**zgc:56363, Sarcosine dehydrogenase in Danio rerio**

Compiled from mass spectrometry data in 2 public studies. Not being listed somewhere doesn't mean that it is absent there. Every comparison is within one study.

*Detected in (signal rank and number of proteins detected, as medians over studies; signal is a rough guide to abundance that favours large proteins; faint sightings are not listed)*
embryo  no. 460 of 7700 (1 study)
larva  no. 1200 of 6000 (1 study)

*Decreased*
whole lysates of 6 dpf zebrafish larvae treated with AHA; heat shock (32 C, 12 h) vs 28.5 C control: 1.5-fold (n=8)